## PUX1 (Plant UBX domain-containing protein 1), Arabidopsis thaliana

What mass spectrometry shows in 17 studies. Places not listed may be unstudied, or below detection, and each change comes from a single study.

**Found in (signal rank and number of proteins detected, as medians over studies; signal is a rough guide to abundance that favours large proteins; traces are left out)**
  cell suspension culture — #1500 of 4800 (1 study)
  whole plant — #2100 of 7700 (2 studies, 1500 to 2800)
  mature pollen — #1700 of 3700 (1 study)
  seedling — #2700 of 5400 (8 studies, middle half 2200 to 3900)
  leaf — #3000 of 4300 (1 study)
  seed — #4600 of 7800 (1 study)

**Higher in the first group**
  seeds of Arabidopsis thaliana accession Cvi-0; imbibed (48 h) vs after-ripened seeds, monosomal fraction: 2.3x (n=3)
  seeds of Arabidopsis thaliana accession Cvi-0 vs seeds of Arabidopsis thaliana accession Col-0; Cvi-0 vs Col-0, imbibed seeds, monosomal fraction: 2.2x (n=3)

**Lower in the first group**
  seeds of Arabidopsis thaliana accession Col-0; imbibed (48 h) vs freshly harvested seeds, polysomal fraction: 8.6x (n=3)
  whole seedlings of Arabidopsis thaliana Col-0 grown 3 days in the dark; 72 h white light vs 0 h (etiolated): 1.5x (n=3)
  whole seedlings of Arabidopsis thaliana Col-0 grown 3 days in the dark; 96 h white light vs 0 h (etiolated): 1.5x (n=3)
  seedlings of Arabidopsis thaliana Col-0; 150 mM NaCl for 2 days vs untreated, in Col-0: 2.6x (n=3)
  Arabidopsis thaliana plants; nitrogen starvation vs control with nitrogen, in atg5 knockout: 1.6x (n=4)

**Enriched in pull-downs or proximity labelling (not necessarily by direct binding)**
  streptavidin pull-downs from biotin-treated 7-day-old Arabidopsis thaliana seedlings; GBPL3-TurboID-3HA pull-down vs wild-type control pull-down: quantified only in GBPL3 bait (n=2)